== Proteus mirabilis rpsO (Small ribosomal subunit protein uS15) [B4F2C2] ==

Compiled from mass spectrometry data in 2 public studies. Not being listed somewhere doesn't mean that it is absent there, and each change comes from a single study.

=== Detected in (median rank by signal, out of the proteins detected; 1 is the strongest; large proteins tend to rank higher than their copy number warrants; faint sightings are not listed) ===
biofilm (Proteus mirabilis with Escherichia coli with Enterococcus faecalis)	rank 290 of 5700 (1 study)
biofilm (Proteus mirabilis with Enterococcus faecalis)	rank 300 of 5000 (1 study)
biofilm (Proteus mirabilis with Escherichia coli)	rank 320 of 5300 (1 study)
cultured cells	rank 310 of 1700 (1 study)